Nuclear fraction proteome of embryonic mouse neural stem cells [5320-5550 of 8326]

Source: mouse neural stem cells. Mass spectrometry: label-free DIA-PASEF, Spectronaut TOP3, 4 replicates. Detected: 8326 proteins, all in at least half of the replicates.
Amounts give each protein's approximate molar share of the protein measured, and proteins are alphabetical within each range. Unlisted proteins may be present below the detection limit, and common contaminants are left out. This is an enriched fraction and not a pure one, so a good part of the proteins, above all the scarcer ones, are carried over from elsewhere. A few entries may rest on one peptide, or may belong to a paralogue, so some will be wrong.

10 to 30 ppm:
  Ada – Adenosine deaminase [P03958]
  Adgra3 – Adhesion G protein-coupled receptor A3 [Q7TT36]
  Aen – Apoptosis-enhancing nuclease [Q9CZI9]
  Akap13 – A-kinase anchor protein 13 [E9Q394]
  Akna – Microtubule organization protein AKNA [Q80VW7]
  Akr1b1 – Aldo-keto reductase family 1 member B1 [P45376]
  Akt3 – RAC-gamma serine/threonine-protein kinase [Q9WUA6]
  Anapc11 – Anaphase-promoting complex subunit 11 [Q9CPX9]
  Ankrd54 – Ankyrin repeat domain-containing protein 54 [Q91WK7]
  Anp32a – Acidic leucine-rich nuclear phosphoprotein 32 family member A [O35381]
  Arhgef18 – Rho guanine nucleotide exchange factor 18 [Q6P9R4]
  Armcx2 – Armadillo repeat-containing X-linked protein 2 [Q6A058]
  Asl – Argininosuccinate lyase [Q91YI0]
  Asns – Asparagine synthetase [glutamine-hydrolyzing] [Q61024]
  Atg5 – Autophagy protein 5 [Q99J83]
  Atp5mc2 – ATP synthase F(0) complex subunit C2, mitochondrial [P56383]
  Atp9a – Probable phospholipid-transporting ATPase IIA [O70228]
  Atraid – All-trans retinoic acid-induced differentiation factor [Q6PGD0]
  Atrn – Attractin [Q9WU60]
  Atxn7l3b – Ataxin-7-like protein 3B [Q3UD01]
  Avl9 – Late secretory pathway protein AVL9 homolog [Q80U56]
  Axl – Tyrosine-protein kinase receptor UFO [Q00993]
  Bloc1s1 – Biogenesis of lysosome-related organelles complex 1 subunit 1 [O55102]
  C2cd3 – C2 domain-containing protein 3 [Q52KB6]
  Capn1 – Calpain-1 catalytic subunit [O35350]
  Cav1 – Caveolin-1 [P49817]
  Ccdc25 – Coiled-coil domain-containing protein 25 [Q78PG9]
  Ccdc59 – Thyroid transcription factor 1-associated protein 26 [Q8R2N0]
  Cd200 – OX-2 membrane glycoprotein [O54901]
  Cdc34 – Ubiquitin-conjugating enzyme E2 R1 [Q8CFI2]
  Cdk16 – Cyclin-dependent kinase 16 [Q04735]
  Cdk17 – Cyclin-dependent kinase 17 [Q8K0D0]
  Cenpw – Centromere protein W [Q3URR0]
  Cep78 – Centrosomal protein of 78 kDa [Q6IRU7]
  Cfap65 – Cilia- and flagella-associated protein 65 [Q3V0B4]
  Chid1 – Chitinase domain-containing protein 1 [Q922Q9]
  Chst2 – Carbohydrate sulfotransferase 2 [Q80WV3]
  Cnih1 – Protein cornichon homolog 1 [O35372]
  Cnot6 – CCR4-NOT transcription complex subunit 6 [Q8K3P5]
  Cog4 – Conserved oligomeric Golgi complex subunit 4 [Q8R1U1]
  Cox15 – Heme A synthase COX15 [Q8BJ03]
  Cramp1 – Protein cramped-like [Q6PG95]
  Crkl – Crk-like protein [P47941]
  Cyp46a1 – Cholesterol 24-hydroxylase [Q9WVK8]
  Dab1 – Disabled homolog 1 [P97318]
  Dcun1d4 – DCN1-like protein 4 [Q8CCA0]
  Dennd2b – DENN domain-containing protein 2B [Q924W7]
  Diaph3 – Protein diaphanous homolog 3 [Q9Z207]
  Dixdc1 – Dixin [Q80Y83]
  Dlg5 – Disks large homolog 5 [E9Q9R9]
  Dna2 – DNA replication ATP-dependent helicase/nuclease DNA2 [Q6ZQJ5]
  Dnajb5 – DnaJ homolog subfamily B member 5 [O89114]
  Dxo – Decapping and exoribonuclease protein [O70348]
  Dync2i1 – Cytoplasmic dynein 2 intermediate chain 1 [Q8C761]
  Ergic2 – Endoplasmic reticulum-Golgi intermediate compartment protein 2 [Q9CR89]
  Etv3 – ETS translocation variant 3 [Q8R4Z4]
  Exd2 – Exonuclease 3'-5' domain-containing protein 2 [Q8VEG4]
  Faap100 – Fanconi anemia core complex-associated protein 100 [A2ACJ2]
  Fbln1 – Fibulin-1 [Q08879]
  Fbxo6 – F-box only protein 6 [Q9QZN4]
  Fhl3 – Four and a half LIM domains protein 3 [Q9R059]
  Fitm2 – Acyl-coenzyme A diphosphatase FITM2 [P59266]
  Flvcr1 – Choline/ethanolamine transporter FLVCR1 [B2RXV4]
  Foxc1 – Forkhead box protein C1 [Q61572]
  Foxo6 – Forkhead box protein O6 [Q70KY4]
  Foxp2 – Forkhead box protein P2 [P58463]
  Gcc2 – GRIP and coiled-coil domain-containing protein 2 [Q8CHG3]
  Gdap1 – Ganglioside-induced differentiation-associated protein 1 [O88741]
  Gdi1 – Rab GDP dissociation inhibitor alpha [P50396]
  Gfpt1 – Glutamine--fructose-6-phosphate aminotransferase [isomerizing] 1 [P47856]
  Gimap8 – GTPase IMAP family member 8 [Q75N62]
  Glrx2 – Glutaredoxin-2, mitochondrial [Q923X4]
  Gnai1 – Guanine nucleotide-binding protein G(i) subunit alpha-1 [B2RSH2]
  Gnptab – N-acetylglucosamine-1-phosphotransferase subunits alpha/beta [Q69ZN6]
  Golga1 – Golgin subfamily A member 1 [Q9CW79]
  Gprasp3 – G protein-coupled receptor associated sorting protein 3 [Q6PB60]
  Grhpr – Glyoxylate reductase/hydroxypyruvate reductase [Q91Z53]
  Haspin – Serine/threonine-protein kinase haspin [Q9Z0R0]
  Hdhd5 – Haloacid dehalogenase-like hydrolase domain-containing 5 [Q91WM2]
  Hectd1 – E3 ubiquitin-protein ligase HECTD1 [Q69ZR2]
  Hspa4l – Heat shock 70 kDa protein 4L [P48722]
  Ift20 – Intraflagellar transport protein 20 homolog [Q61025]
  Ift22 – Intraflagellar transport protein 22 homolog [Q9DAI2]
  Ift70a1 – Intraflagellar transport protein 70A1 [Q99J38]
  Igsf11 – Immunoglobulin superfamily member 11 [P0C673]
  Ikbip – Inhibitor of nuclear factor kappa-B kinase-interacting protein [Q9DBZ1]
  Iqsec1 – IQ motif and SEC7 domain-containing protein 1 [Q8R0S2]
  Isca1 – Iron-sulfur cluster assembly 1 homolog, mitochondrial [Q9D924]
  Kank4 – KN motif and ankyrin repeat domain-containing protein 4 [Q6P9J5]
  Kctd3 – BTB/POZ domain-containing protein KCTD3 [Q8BFX3]
  Kiaa1671 – Uncharacterized protein KIAA1671 [Q8BRV5]
  Kif7 – Kinesin-like protein KIF7 [B7ZNG0]
  Kti12 – Protein KTI12 homolog [Q9D1R2]
  Lin28a – Protein lin-28 homolog A [Q8K3Y3]
  Lipt1 – Lipoyl amidotransferase LIPT1, mitochondrial [Q8VCM4]
  Lrfn4 – Leucine-rich repeat and fibronectin type-III domain-containing protein 4 [Q80XU8]
  Lrrfip1 – Leucine-rich repeat flightless-interacting protein 1 [Q3UZ39]
  Maip1 – m-AAA protease-interacting protein 1, mitochondrial [Q8BHE8]
  Mapre3 – Microtubule-associated protein RP/EB family member 3 [Q6PER3]
  Mcrip1 – Mapk-regulated corepressor-interacting protein 1 [Q3UGS4]
  Med28 – Mediator of RNA polymerase II transcription subunit 28 [Q920D3]
  Mef2d – Myocyte-specific enhancer factor 2D [Q63943]
  Megf8 – Multiple epidermal growth factor-like domains protein 8 [P60882]
  Mgst1 – Microsomal glutathione S-transferase 1 [Q91VS7]
  Mmp15 – Matrix metalloproteinase-15 [O54732]
  Mob2 – MOB kinase activator 2 [Q8VI63]
  Mrps28 – Small ribosomal subunit protein bS1m [Q9CY16]
  Mtmr1 – Phosphatidylinositol-3-phosphate phosphatase MTMR1 [Q9Z2C4]
  Mtmr3 – Phosphatidylinositol-3,5-bisphosphate 3-phosphatase MTMR3 [Q8K296]
  Mutyh – Adenine DNA glycosylase [Q99P21]
  Mycn – N-myc proto-oncogene protein [P03966]
  Ndrg3 – Protein NDRG3 [Q9QYF9]
  Necap2 – Adaptin ear-binding coat-associated protein 2 [Q9D1J1]
  Nedd4l – E3 ubiquitin-protein ligase NEDD4-like [Q8CFI0]
  Neurod1 – Neurogenic differentiation factor 1 [Q60867]
  Nit2 – Omega-amidase NIT2 [Q9JHW2]
  Nktr – NK-tumor recognition protein [P30415]
  Nudt3 – Diphosphoinositol polyphosphate phosphohydrolase 1 [Q9JI46]
  Ogg1 – N-glycosylase/DNA lyase [O08760]
  Osbpl1a – Oxysterol-binding protein-related protein 1 [Q91XL9]
  Osgep – tRNA N6-adenosine threonylcarbamoyltransferase [Q8BWU5]
  Pam – Peptidyl-glycine alpha-amidating monooxygenase [P97467]
  Pdcd2 – Programmed cell death protein 2 [P46718]
  Pex6 – Peroxisomal ATPase PEX6 [Q99LC9]
  Pgp – Glycerol-3-phosphate phosphatase [Q8CHP8]
  Pigk – GPI-anchor transamidase [Q9CXY9]
  Plcg1 – 1-phosphatidylinositol 4,5-bisphosphate phosphodiesterase gamma-1 [Q62077]
  Plcxd2 – PI-PLC X domain-containing protein 2 [B2RXA1]
  Plxna3 – Plexin-A3 [P70208]
  Pmm2 – Phosphomannomutase 2 [Q9Z2M7]
  Ppm1b – Protein phosphatase 1B [P36993]
  Ppp2r2b – Serine/threonine-protein phosphatase 2A 55 kDa regulatory subunit B beta isoform [Q6ZWR4]
  Prdm15 – PR domain zinc finger protein 15 [E9Q8T2]
  Prmt3 – Protein arginine N-methyltransferase 3 [Q922H1]
  Prrc1 – Protein PRRC1 [Q3UPH1]
  Ptdss1 – Phosphatidylserine synthase 1 [Q99LH2]
  Pus1 – Pseudouridylate synthase 1 homolog [Q9WU56]
  Pus10 – tRNA pseudouridine synthase Pus10 [Q9D3U0]
  Rab30 – Ras-related protein Rab-30 [Q923S9]
  Rabl2 – Rab-like protein 2A [E9Q9D5]
  Rapgef2 – Rap guanine nucleotide exchange factor 2 [Q8CHG7]
  Rb1cc1 – RB1-inducible coiled-coil protein 1 [Q9ESK9]
  Rbis – Ribosomal biogenesis factor [Q0VG62]
  Rbm12b1 – RNA-binding protein 12B-A [Q80YR9]
  Rbms2 – RNA-binding motif, single-stranded-interacting protein 2 [Q8VC70]
  Rell1 – RELT-like protein 1 [Q8K2J7]
  Rheb – GTP-binding protein Rheb [Q921J2]
  Riok1 – Serine/threonine-protein kinase RIO1 [Q922Q2]
  Rnf115 – E3 ubiquitin-protein ligase RNF115 [Q9D0C1]
  Rnf126 – E3 ubiquitin-protein ligase RNF126 [Q91YL2]
  Rnf138 – E3 ubiquitin-protein ligase RNF138 [Q9CQE0]
  Rnf4 – E3 ubiquitin-protein ligase RNF4 [Q9QZS2]
  Rnh1 – Ribonuclease inhibitor [Q91VI7]
  RO60 – RNA-binding protein Ro60 [O08848]
  Rwdd4 – RWD domain-containing protein 4 [Q9CPR1]
  S100a11 – Protein S100-A11 [P50543]
  Sec16a – Protein transport protein Sec16A [E9QAT4]
  Senp2 – Sentrin-specific protease 2 [Q91ZX6]
  Serinc3 – Serine incorporator 3 [Q9QZI9]
  Serpine2 – Glia-derived nexin [Q07235]
  Siah1a – E3 ubiquitin-protein ligase SIAH1A [P61092]
  Sirt5 – NAD-dependent protein deacylase sirtuin-5, mitochondrial [Q8K2C6]
  Slc25a25 – Mitochondrial adenyl nucleotide antiporter SLC25A25 [A2ASZ8]
  Slc25a51 – Mitochondrial nicotinamide adenine dinucleotide transporter SLC25A51 [Q5HZI9]
  Slc2a3 – Solute carrier family 2, facilitated glucose transporter member 3 [P32037]
  Slc38a2 – Sodium-coupled neutral amino acid symporter 2 [Q8CFE6]
  Slc38a7 – Sodium-coupled neutral amino acid transporter 7 [Q8BWH0]
  Slf1 – SMC5-SMC6 complex localization factor protein 1 [Q8R3P9]
  Smg8 – Nonsense-mediated mRNA decay factor SMG8 [Q8VE18]
  Snx30 – Sorting nexin-30 [Q8CE50]
  Snx33 – Sorting nexin-33 [Q4VAA7]
  Sos1 – Son of sevenless homolog 1 [Q62245]
  Spg21 – Maspardin [Q9CQC8]
  Spin2c – Spindlin-2C [Q6NVE3]
  Spryd7 – SPRY domain-containing protein 7 [Q3TFQ1]
  St7 – Suppressor of tumorigenicity 7 protein [Q99M96]
  Stmn2 – Stathmin-2 [P55821]
  Stx16 – Syntaxin-16 [Q8BVI5]
  Syne1 – Nesprin-1 [Q6ZWR6]
  Tbc1d1 – TBC1 domain family member 1 [Q60949]
  Tbc1d17 – TBC1 domain family member 17 [Q8BYH7]
  Tbca – Tubulin-specific chaperone A [P48428]
  Tdp2 – Tyrosyl-DNA phosphodiesterase 2 [Q9JJX7]
  Tet1 – Methylcytosine dioxygenase TET1 [Q3URK3]
  Tgoln1 – Trans-Golgi network integral membrane protein 1 [Q62313]
  Thap4 – Peroxynitrite isomerase THAP4 [Q6P3Z3]
  Tm9sf1 – Transmembrane 9 superfamily member 1 [Q9DBU0]
  Tmem101 – Transmembrane protein 101 [Q91VP7]
  Tmem126b – Complex I assembly factor TMEM126B, mitochondrial [Q9D1R1]
  Tmem131 – Transmembrane protein 131 [O70472]
  Tmem223 – Transmembrane protein 223 [Q9CQE2]
  Tmem256 – Transmembrane protein 256 [Q5F285]
  Tmem35b – Transmembrane protein 35B [Q3U0Y2]
  Tollip – Toll-interacting protein [Q9QZ06]
  Tom1l1 – TOM1-like protein 1 [Q923U0]
  Tom1l2 – TOM1-like protein 2 [Q5SRX1]
  Tomm40l – Mitochondrial import receptor subunit TOM40B [Q9CZR3]
  Trappc2l – Trafficking protein particle complex subunit 2-like protein [Q9JME7]
  Trappc6b – Trafficking protein particle complex subunit 6B [Q9D289]
  Trim59 – Tripartite motif-containing protein 59 [Q922Y2]
  Tsr2 – Pre-rRNA-processing protein TSR2 homolog [Q8C8T8]
  Ttc28 – Tetratricopeptide repeat protein 28 [Q80XJ3]
  Tubb4a – Tubulin beta-4A chain [Q9D6F9]
  Tulp3 – Tubby-related protein 3 [O88413]
  Twsg1 – Twisted gastrulation protein homolog 1 [Q9EP52]
  Ube2r2 – Ubiquitin-conjugating enzyme E2 R2 [Q6ZWZ2]
  Ubr5 – E3 ubiquitin-protein ligase UBR5 [Q80TP3]
  Uqcc5 – Ubiquinol-cytochrome c reductase complex assembly factor 5 [Q8C1Q6]
  Usp15 – Ubiquitin carboxyl-terminal hydrolase 15 [Q8R5H1]
  Usp18 – Ubl carboxyl-terminal hydrolase 18 [Q9WTV6]
  Usp28 – Ubiquitin carboxyl-terminal hydrolase 28 [Q5I043]
  Usp37 – Ubiquitin carboxyl-terminal hydrolase 37 [Q8C0R0]
  Usp8 – Ubiquitin carboxyl-terminal hydrolase 8 [Q80U87]
  Utp14b – U3 small nucleolar RNA-associated protein 14 homolog B [Q6EJB6]
  Uvssa – UV-stimulated scaffold protein A [Q9D479]
  Vipas39 – Spermatogenesis-defective protein 39 homolog [Q8BGQ1]
  Vps35l – VPS35 endosomal protein-sorting factor-like [Q8BWQ6]
  Vps36 – Vacuolar protein-sorting-associated protein 36 [Q91XD6]
  Wbp4 – WW domain-binding protein 4 [Q61048]
  Wdr91 – WD repeat-containing protein 91 [Q7TMQ7]
  Wwox – WW domain-containing oxidoreductase [Q91WL8]
  Xpr1 – Solute carrier family 53 member 1 [Q9Z0U0]
  Zbtb3 – Zinc finger and BTB domain-containing protein 3 [Q91X45]
  Zcchc17 – Zinc finger CCHC domain-containing protein 17 [Q9ESX4]
  Zdhhc17 – Palmitoyltransferase ZDHHC17 [Q80TN5]
  Zfp39 – Zinc finger protein 39 [Q02525]
  Znf414 – Zinc finger protein 414 [Q9DCK4]
  Znf654 – Zinc finger protein 654 [Q9DAU9]
  Znf668 – Zinc finger protein 668 [Q8K2R5]
  Znhit2 – Zinc finger HIT domain-containing protein 2 [Q9QY66]
  Zswim3 – Zinc finger SWIM domain-containing protein 3 [Q8CFL8]